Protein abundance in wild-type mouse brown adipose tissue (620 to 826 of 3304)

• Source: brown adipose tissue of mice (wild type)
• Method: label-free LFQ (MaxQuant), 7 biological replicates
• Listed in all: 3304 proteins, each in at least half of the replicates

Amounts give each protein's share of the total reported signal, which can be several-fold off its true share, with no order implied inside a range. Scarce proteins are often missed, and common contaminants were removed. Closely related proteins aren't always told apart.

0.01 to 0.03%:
symbol,protein_id
Abhd11,Q8K4F5
Acad8,Q9D7B6
Acot9,Q9R0X4
Acsf2,Q8VCW8
Actr3,Q99JY9
Adissp,Q9D1K7
Adk,P55264
Adss1,P28650
Agl,F8VPN4
Akr1a1,Q9JII6
Aldh5a1,Q8BWF0
Ap1b1,O35643
Apool,Q78IK4
Arpc4,P59999
Aspn,Q99MQ4
Atp1b3,P97370
Atp6v1a,P50516
Atp6v1b2,P62814
Auh,Q9JLZ3
B2m,P01887
Banf1,O54962
Bckdk,O55028
Bgn,P28653
Blvra,Q9CY64
Bpnt1,Q9Z0S1
Ca4,Q64444
Cap1,P40124
Capzb,P47757
Carhsp1,Q9CR86
Cav2,Q9WVC3
Cbr4,Q91VT4
Cct3,P80318
Cct4,P80315
Cct7,P80313
Cct8,P42932
Cd47,Q61735
Cdh13,Q9WTR5
Cdk5,P49615
Ces1c,P23953
Ces1f,Q91WU0
Clpp,O88696
Cnpy2,Q9QXT0
Col6a1,Q04857
Copb1,Q9JIF7
Cps1,Q8C196
Cryz,P47199
Cyb5r3,Q9DCN2
Ddx39b,Q9Z1N5
Ddx3x/D1Pas1,Q62167
Dhrs7b,Q99J47
Dnpep,Q9Z2W0
Dpp3,Q99KK7
Dst,Q91ZU6
Dstn,Q9R0P5
Dynll2,Q9D0M5
Ehd4,Q9EQP2
Eif2s1,Q6ZWX6
Eif3g,Q9Z1D1
Eif4h,Q9WUK2
Esd,Q9R0P3
Fam162a,Q9D6U8
Fam210a,Q8BGY7
Fga,E9PV24
Fis1,Q9CQ92
Flna,Q8BTM8
Flnb,Q80X90
Fundc2,Q9D6K8
Ganab,Q8BHN3
Gars1,Q9CZD3
Gbp9,Q8BTS3
Gcsh,Q91WK5
Gdi1,P50396
Gfm1,Q8K0D5
Gk,B1ASZ3
Glo1,Q9CPU0
Gmpr,Q9DCZ1
Gnai2,P08752
Gpx3,P46412
Gsn,P13020
Gsta4,P24472
Gstm2,P15626
Gsto1,O09131
H2-K1,P01901
Hacd2,Q9D3B1
Higd1a,Q9JLR9
Hmgcl,P38060
Hmgn2,P09602
Hmox2,O70252
Hnrnpab,Q99020
Hnrnpc,Q9Z204
Hnrnpf,Q9Z2X1
Hnrnpl,Q3UMT7
Hnrnpm,Q9D0E1
Hsd17b4,P51660
Hspg2,Q05793
Huwe1,Q7TMY8
Ipo5,Q8BKC5
Itgb1,P09055
Itpk1,Q8BYN3
Kng1,O08677
Kpnb1,P70168
Lamc1,P02468
Lamp1,P11438
Lap3,Q9CPY7
Lmnb1,P14733
Lpin1,Q91ZP3
Lpl,P11152
Lrrc59,Q922Q8
Ly6c1/Ly6c2,P0CW02
Macroh2a1,Q9QZQ8
Mgst3,Q9CPU4
Micos10,Q7TNS2
Mlycd,Q99J39
Msra,Q9D6Y7
Mt-Cyb,P00158
Mtarc2,Q922Q1
Mtpn,P62774
Mtx1,P47802
Myl12a,Q6ZWQ9
Naca,P70670
Ncl,P09405
Nfu1,Q9QZ23
Nipsnap2,O55126
Nit2,Q9JHW2
Nme1,P15532
Npm1,Q61937
Ola1,Q9CZ30
Pabpc1,P29341
Pam16,Q9CQV1
Pcbp2,Q61990
Pdk1,Q8BFP9
Pdk4,O70571
Pfkp,Q9WUA3
Pgrmc1,O55022
Phka1,P18826
Plec,Q9QXS1
Postn,Q62009
Ppib,P24369
Psma5,Q9Z2U1
Psma6,Q9QUM9
Psma7,Q9Z2U0
Psmb6,Q60692
Psmc3,O88685
Psme2,P97372
Ptbp1,P17225
Ptrh2,Q8R2Y8
Q7TS98,Q7TS98
Q8VE95,Q8VE95
Qdpr,Q8BVI4
Rab14,Q91V41
Rala,P63321
Ranbp2,Q9ERU9
Rbm3,O89086
Rbmxl1,Q91VM5
Romo1,P60603
Rpl13a,P19253
Rpl24,Q8BP67
Rpl27,P61358
Rpl28,P41105
Rpl32,P62911
Rpl34,Q9D1R9
Rpl35a,O55142
Rpl36,P47964
Rpl37a,P61514
Rpl38,Q9JJI8
Rpn1,Q91YQ5
Rps19,Q9CZX8
Rps21,Q9CQR2
Rps27,Q6ZWU9
Rras,P10833
Rtn3,Q9ES97
S100a10,P08207
Sar1a,P36536
Scp2,P32020
Serbp1,Q9CY58
Sgta,Q8BJU0
Sh3bgrl,Q9JJU8
Slc25a19,Q9DAM5
Slc25a22,Q9D6M3
Slc25a35,Q5SWT3
Slc4a1,P04919
Sorbs1,A0A1L7NR63
Spr,Q91XH5
St13,Q99L47
Stoml2,Q99JB2
Sypl1,O09117
Tagln,P37804
Tagln2,Q9WVA4
Tardbp,Q921F2
Tcp1,P11983
Timm23,Q9WTQ8
Timm8a1,Q9WVA2
Tmed10,Q9D1D4
Tmem109,Q3UBX0
Tmt1a,Q8C6B0
Tomm20,Q9DCC8
Tomm22,Q9CPQ3
Tsfm,Q9CZR8
Tst,P52196
Tuba4a,P68368
Tubb5,P99024
Ube2n,P61089
Vapa,Q9WV55
Wars1,P32921
Wdr1,O88342
Xdh,Q00519
Ybx1,P62960